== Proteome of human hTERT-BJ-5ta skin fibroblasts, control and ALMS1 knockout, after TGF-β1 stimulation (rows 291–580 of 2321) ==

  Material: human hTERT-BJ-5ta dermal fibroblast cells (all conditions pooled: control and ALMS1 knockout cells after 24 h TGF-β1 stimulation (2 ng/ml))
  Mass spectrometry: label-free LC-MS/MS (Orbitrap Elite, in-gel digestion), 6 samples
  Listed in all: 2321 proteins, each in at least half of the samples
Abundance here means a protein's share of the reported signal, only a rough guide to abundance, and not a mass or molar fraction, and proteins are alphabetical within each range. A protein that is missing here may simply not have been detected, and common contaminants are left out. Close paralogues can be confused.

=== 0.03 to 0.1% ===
  A0A0A1HAV6 H.sapiens ras-related Hrab3B protein
  A0A0U1RRH7 Histone H2A
  A0A140VJS3 Testicular tissue protein Li 149
  A0A140VK46 Proteasome subunit beta
  A0A1U9X8K3 Zinc transporter SLC39A7
  A0A1U9X9A1 Valine--tRNA ligase
  A8K2T7 Receptor protein-tyrosine kinase
  A8K3K1 cDNA FLJ78096, highly similar to Homo sapiens actin, alpha, cardiac muscle (ACTC), mRNA
  A8K3Q9 cDNA FLJ76611, highly similar to Homo sapiens ribosomal protein L14 (RPL14), mRNA
  A8K492 cDNA FLJ76789, highly similar to Homo sapiens methionine-tRNA synthetase (MARS), mRNA
  A8K651 cDNA FLJ75700, highly similar to Homo sapiens complement component 1, q subcomponent binding protein (C1QBP), nuclear gene encoding mitochondrial protein, mRNA
  A8K7D9 Importin subunit alpha
  AARS1 Alanine--tRNA ligase, cytoplasmic
  ACAT1 Acetyl-CoA acetyltransferase, mitochondrial
  ACO2 Aconitate hydratase, mitochondrial
  ACTR2 Actin-related protein 2
  AHCY Adenosylhomocysteinase
  AIMP1 Aminoacyl tRNA synthase complex-interacting multifunctional protein 1
  AK2 Adenylate kinase 2, mitochondrial
  AKR1A1 Aldo-keto reductase family 1 member A1
  ALCAM CD166 antigen
  ALDH18A1 Delta-1-pyrroline-5-carboxylate synthase
  ANP32B Acidic leucine-rich nuclear phosphoprotein 32 family member B
  AP2A1 AP-2 complex subunit alpha-1
  APEX1 DNA-(apurinic or apyrimidinic site) lyase
  ARCN1 Archain 1, isoform CRA_a
  ARF1 ADP-ribosylation factor 1, isoform CRA_a
  ARHGAP1 Rho GTPase-activating protein 1
  ARPC2 Actin-related protein 2/3 complex subunit 2
  ARPC4 Actin-related protein 2/3 complex subunit 4
  ATAD3A ATPase family AAA domain-containing protein 3A
  ATP2B4 Plasma membrane calcium-transporting ATPase 4
  ATP5F1C ATP synthase F(1) complex subunit gamma, mitochondrial
  B2R4C0 60S ribosomal protein L18a
  B2R4C1 cDNA, FLJ92036, highly similar to Homo sapiens ribosomal protein L31 (RPL31), mRNA
  B2R4D8 60S ribosomal protein L27
  B2R4V2 cDNA, FLJ92227, highly similar to Homo sapiens ribosomal protein L36a-like (RPL36AL), mRNA
  B2R679 cDNA, FLJ92825, highly similar to Homo sapiens SAR1a gene homolog 1 (S. cerevisiae) (SARA1), mRNA
  B2R983 cDNA, FLJ94267, highly similar to Homo sapiens glutathione S-transferase omega 1 (GSTO1), mRNA
  B2R9T9 cDNA, FLJ94551
  B2RAN1 UTP--glucose-1-phosphate uridylyltransferase
  B2RDE8 cDNA, FLJ96580, highly similar to Homo sapiens hepatoma-derived growth factor (high-mobility group protein 1-like) (HDGF), mRNA
  B3KME2 cDNA FLJ10772 fis, clone NT2RP4000243, highly similar to Cartilage-associated protein
  B4DPY0 Glutathione peroxidase
  B4E1U9 cDNA FLJ54776, highly similar to Cell division control protein 42 homolog
  BTF3 Transcription factor BTF3
  BUB3 Mitotic checkpoint protein BUB3
  CALU Calumenin
  CAPN1 Calpain-1 catalytic subunit
  CAPZA2 Capping protein (Actin filament) muscle Z-line, alpha 2
  CBR1 Carbonyl reductase [NADPH] 1
  CCDC47 PAT complex subunit CCDC47
  CDC37 CDC37 cell division cycle 37 homolog (S. cerevisiae), isoform CRA_a
  CDH2 Cadherin-2
  CNN3 Calponin-3
  COL6A2 Collagen alpha-2(VI) chain
  COLGALT1 Procollagen galactosyltransferase 1
  COPE Coatomer protein complex, subunit epsilon, isoform CRA_g
  CSE1L Exportin-2
  CTNNB1 Catenin beta-1
  CTNND1 Catenin delta-1
  CTPS1 CTP synthase 1
  CYC1 Cytochrome c1, heme protein, mitochondrial
  DDX1 ATP-dependent RNA helicase DDX1
  DDX39B Spliceosome RNA helicase DDX39B
  DDX5 ATP-dependent RNA helicase DDX5
  DDX6 Probable ATP-dependent RNA helicase DDX6
  DEK Protein DEK
  DLD Dihydrolipoyl dehydrogenase
  DLST Dihydrolipoyllysine-residue succinyltransferase component of 2-oxoglutarate dehydrogenase complex, mitochondrial
  DNAJA1 DnaJ homolog subfamily A member 1
  DNAJB11 DnaJ homolog subfamily B member 11
  EHD1 EH domain-containing protein 1
  EIF2S1 Eukaryotic translation initiation factor 2 subunit 1
  EIF2S2 Eukaryotic translation initiation factor 2 subunit 2
  EIF2S3 Eukaryotic translation initiation factor 2 subunit 3
  EIF3A Eukaryotic translation initiation factor 3 subunit A
  EIF3B Eukaryotic translation initiation factor 3 subunit B
  EIF3C Eukaryotic translation initiation factor 3 subunit C
  EIF3D Eukaryotic translation initiation factor 3 subunit D
  EIF3E Eukaryotic translation initiation factor 3 subunit E
  EIF3G Eukaryotic translation initiation factor 3 subunit G
  EIF3M Eukaryotic translation initiation factor 3 subunit M
  EIF3S2 Eukaryotic translation initiation factor 3 subunit I
  EIF5A Eukaryotic translation initiation factor 5A-1
  EIF6 Eukaryotic translation initiation factor 6
  EMD Emerin
  EPHX1 Epoxide hydrolase
  EPRS1 Bifunctional glutamate/proline--tRNA ligase
  ERGIC1 Endoplasmic reticulum-Golgi intermediate compartment protein 1
  ERO1A ERO1-like protein alpha
  ESD S-formylglutathione hydrolase
  ETFA Electron-transfer-flavoprotein alpha polypeptide isoform 1
  ETHE1 Ethylmalonic encephalopathy 1 isoform 1
  EWSR1 RNA-binding protein EWS
  EZR Ezrin
  FAF2 FAS-associated factor 2
  FAM114A1 Protein NOXP20
  FASN Fatty acid synthase
  FEN1 Flap endonuclease 1
  FKBP11 Peptidyl-prolyl cis-trans isomerase FKBP11
  FKBP2 Peptidylprolyl isomerase
  FKBP9 Peptidylprolyl isomerase
  FUBP1 Far upstream element-binding protein 1
  G6PD Glucose-6-phosphate 1-dehydrogenase
  GANAB Neutral alpha-glucosidase AB
  GARS1 Glycine--tRNA ligase
  GLS Glutaminase kidney isoform, mitochondrial
  GNA13 Guanine nucleotide binding protein (G protein), alpha 13, isoform CRA_a
  GNB1 Guanine nucleotide binding protein (G protein), beta polypeptide 1, isoform CRA_a
  GNB2 Guanine nucleotide-binding protein G(I)/G(S)/G(T) subunit beta-2
  GNS N-acetylglucosamine-6-sulfatase
  GOLT1B Vesicle transport protein GOT1B
  GPX8 Probable glutathione peroxidase 8
  H1-3 Histone H1.3
  H1-5 Histone H1.5
  H3BNC9 Cytoplasmic polyadenylation element-binding protein 1
  HADHA Trifunctional enzyme subunit alpha, mitochondrial
  HADHB Trifunctional enzyme subunit beta, mitochondrial
  hCG_2043376 HCG2043376, isoform CRA_b
  HEL-S-310 Epididymis secretory protein Li 310
  HEL-S-67p Epididymis secretory sperm binding protein Li 67p
  HEL-S-71 Epididymis secretory protein Li 71
  HEL32 Epididymis luminal protein 32
  HLA-A HLA class I histocompatibility antigen, A alpha chain
  HNRNPA2B1 Heterogeneous nuclear ribonucleoproteins A2/B1
  HNRNPH1 Heterogeneous nuclear ribonucleoprotein H
  HSD17B4 Hydroxysteroid (17-beta) dehydrogenase 4, isoform CRA_b
  HSPA4 Heat shock 70 kDa protein 4
  HSPH1 Heat shock 105kDa/110kDa protein 1, isoform CRA_c
  IARS1 Isoleucine--tRNA ligase, cytoplasmic
  IDH2 Isocitrate dehydrogenase [NADP], mitochondrial
  IDH3A Isocitrate dehydrogenase [NAD] subunit alpha, mitochondrial
  ILF2 Interleukin enhancer-binding factor 2
  ILF3 Interleukin enhancer-binding factor 3
  IMPDH2 Inosine-5'-monophosphate dehydrogenase 2
  IPO7 Importin-7
  ITGA5 Integrin, alpha 5 (Fibronectin receptor, alpha polypeptide), isoform CRA_b
  KARS1 Lysine--tRNA ligase
  KIF5B Kinesin-1 heavy chain
  KPNA4 Importin subunit alpha-3
  KTN1 Kinectin 1 (Kinesin receptor), isoform CRA_a
  LAMC1 Laminin subunit gamma-1
  LAMP2 Lysosome-associated membrane glycoprotein 2
  LAP3 Cytosol aminopeptidase
  LMNB1 Lamin-B1
  LMNB2 Lamin-B2
  LRPPRC Leucine-rich PPR-motif containing
  MAPRE1 Microtubule-associated protein RP/EB family member 1
  MAT2A S-adenosylmethionine synthase isoform type-2
  MCM2 DNA replication licensing factor MCM2
  MLEC Malectin
  MMP14 Matrix metalloproteinase 14 (Membrane-inserted)
  MRC2 C-type mannose receptor 2
  MTHFD1 C-1-tetrahydrofolate synthase, cytoplasmic
  MVP Major vault protein isoform A
  MYL12A Myosin regulatory light chain 12A
  NACA Nascent polypeptide-associated complex subunit alpha, muscle-specific form
  NANS N-acetylneuraminate-9-phosphate synthase
  NARS1 Asparagine--tRNA ligase, cytoplasmic
  NES Nestin, isoform CRA_c
  NME1 Nucleoside diphosphate kinase A
  NONO Non-POU domain containing octamer-binding isoform 1
  NPC2 NPC intracellular cholesterol transporter 2
  NPTN Neuroplastin
  NSF Vesicle-fusing ATPase
  NUDC Nuclear migration protein nudC
  NUDT21 Nudix (Nucleoside diphosphate linked moiety X)-type motif 21, isoform CRA_a
  PABPC1 Polyadenylate-binding protein 1
  PAICS Phosphoribosylaminoimidazole carboxylase, phosphoribosylaminoimidazole succinocarboxamide synthetase, isoform CRA_c
  PDCD6IP Programmed cell death 6-interacting protein
  PDGFRB Platelet-derived growth factor receptor beta
  PFKP ATP-dependent 6-phosphofructokinase, platelet type
  PGD 6-phosphogluconate dehydrogenase, decarboxylating
  PHB Prohibitin, isoform CRA_a
  PHGDH D-3-phosphoglycerate dehydrogenase
  PICALM Phosphatidylinositol binding clathrin assembly protein, isoform CRA_i
  PLEC Plectin
  PLOD2 Procollagen-lysine,2-oxoglutarate 5-dioxygenase 2
  PLOD3 Multifunctional procollagen lysine hydroxylase and glycosyltransferase LH3
  PRDX2 Peroxiredoxin-2
  PRDX5 Peroxiredoxin-5, mitochondrial
  PRKAR1A Protein kinase, cAMP-dependent, regulatory, type I, alpha (Tissue specific extinguisher 1), isoform CRA_a
  PRPS1 Ribose-phosphate pyrophosphokinase 1
  PSMA3 Proteasome subunit alpha type-3
  PSMA4 Proteasome subunit alpha type-4
  PSMB1 Proteasome subunit beta type-1
  PSMB3 Proteasome subunit beta type-3
  PSMB5 Proteasome subunit beta type-5
  PSMB6 Proteasome subunit beta type-6
  PSMC2 26S proteasome regulatory subunit 7
  PSMC3 26S proteasome regulatory subunit 6A
  PSMC4 Proteasome (Prosome, macropain) 26S subunit, ATPase, 4, isoform CRA_b
  PSMD1 26S proteasome non-ATPase regulatory subunit 1
  PSMD11 26S proteasome non-ATPase regulatory subunit 11
  PSMD12 26S proteasome non-ATPase regulatory subunit 12
  PSMD13 Proteasome (Prosome, macropain) 26S subunit, non-ATPase, 13, isoform CRA_a
  PSMD3 26S proteasome non-ATPase regulatory subunit 3
  PSMD4 26S proteasome non-ATPase regulatory subunit 4
  PSME2 Proteasome activator complex subunit 2
  PSME3 Proteasome activator complex subunit 3
  PTGS1 Prostaglandin G/H synthase 1
  Q13344 Fus-like protein
  Q59ES3 Amino acid transporter
  Q5U000 Cathepsin Z
  RAB1B Ras-related protein Rab-1B
  RALA Ras-related protein Ral-A
  RANGAP1 Ran GTPase activating protein 1, isoform CRA_d
  RAP1B RAP1B, member of RAS oncogene family, isoform CRA_a
  RBBP4 Histone-binding protein RBBP4
  RBBP7 RBBP7 protein
  RCN1 Reticulocalbin-1
  RDH11 Retinol dehydrogenase 11 isoform 1
  RHOA Ras homolog gene family, member A, isoform CRA_a
  RPL10 Large ribosomal subunit protein uL16
  RPL14 RPL14 protein
  RPL15 Ribosomal protein L15
  RPL22 Large ribosomal subunit protein eL22
  RPL23A 60S ribosomal protein L23a
  RPL26 Large ribosomal subunit protein uL24
  RPL27A Large ribosomal subunit protein uL15
  RPL29 60S ribosomal protein L29
  RPL32 60S ribosomal protein L32
  RPL34 Ribosomal protein L34, isoform CRA_a
  RPL35 Ribosomal protein L35, isoform CRA_a
  RPN2 Dolichyl-diphosphooligosaccharide--protein glycosyltransferase subunit 2
  RPS10 Small ribosomal subunit protein eS10
  RPS11 Small ribosomal subunit protein uS17
  RPS12 Small ribosomal subunit protein eS12
  RPS15A Small ribosomal subunit protein uS8
  RPS24 Small ribosomal subunit protein eS24
  RPS25 Small ribosomal subunit protein eS25
  RPS26 40S ribosomal protein S26
  RSU1 Ras suppressor protein 1
  RTCB RNA-splicing ligase RtcB homolog
  RUVBL1 RuvB-like helicase
  RUVBL2 RuvB-like 2
  S100A6 Protein S100-A6
  SDCBP Syndecan binding protein (Syntenin), isoform CRA_a
  SDHA Succinate dehydrogenase [ubiquinone] flavoprotein subunit, mitochondrial
  SEC23A Protein transport protein Sec23A
  SEC31A Protein transport protein Sec31A
  SEC61A1 cDNA FLJ59739, highly similar to Protein transport protein Sec61 subunit alpha isoform 1
  SEC61B Protein transport protein Sec61 subunit beta
  SEC63 SEC63-like (S. cerevisiae)
  SERBP1 SERPINE1 mRNA-binding protein 1
  SERPINB6 Serpin B6
  SF1 Splicing factor 1
  SF3A1 Splicing factor 3a, subunit 1, 120kDa, isoform CRA_a
  SFXN1 Sideroflexin-1
  SHMT2 Serine hydroxymethyltransferase, mitochondrial
  SLC25A1 Plasma membrane citrate carrier
  SLC38A2 Solute carrier family 38, member 2, isoform CRA_b
  SNRPB Small nuclear ribonucleoprotein-associated proteins B and B'
  SPARC Secreted protein, acidic, cysteine-rich (Osteonectin), isoform CRA_a
  SPCS3 Signal peptidase complex subunit 3
  SRPRB Signal recognition particle receptor subunit beta
  SSB Autoantigen La
  STAT1 Signal transducer and activator of transcription 1-alpha/beta
  STOML2 Stomatin-like protein 2, mitochondrial
  STT3A Dolichyl-diphosphooligosaccharide--protein glycosyltransferase subunit STT3A
  STX12 Syntaxin-12
  SYPL1 Synaptophysin-like protein 1
  TARDBP TAR DNA binding protein, isoform CRA_b
  TARS1 Threonine--tRNA ligase 1, cytoplasmic
  TCP1 T-complex protein 1 subunit alpha
  TFG/ALK Tyrosine-protein kinase receptor
  TMED2 Transmembrane emp24 domain-containing protein 2
  TMEM214 Transmembrane protein 214
  TMX1 Thioredoxin-related transmembrane protein 1
  TMX3 Protein disulfide-isomerase TMX3
  TNPO1 Transportin-1
  TPD52L2 Tumor protein D54
  TPM4 Tropomyosin alpha-4 chain
  TPP1 Tripeptidyl peptidase I, isoform CRA_a
  TUBA1A Tubulin alpha-1A chain
  TUBB2A Tubulin beta-2A chain
  TUBB3 Tubulin beta-3 chain
  TXNRD1 Thioredoxin reductase 1, cytoplasmic
  U2AF1 U2 small nuclear RNA auxillary factor 1 isoform a
  UBE2L3 Ubiquitin-conjugating enzyme E2 L3
  UGGT1 UDP-glucose:glycoprotein glucosyltransferase 1
  UQCRC2 Cytochrome b-c1 complex subunit 2, mitochondrial
  USO1 General vesicular transport factor p115
  VASP Vasodilator-stimulated phosphoprotein isoform 1
  VPS35 Vacuolar protein sorting-associated protein 35
  XPNPEP3 Xaa-Pro aminopeptidase 3
  XPO1 Exportin-1
  YARS1 Tyrosine--tRNA ligase, cytoplasmic
  YWHAH Tyrosine 3-monooxygenase/tryptophan 5-monooxygenase activation protein, eta polypeptide, isoform CRA_b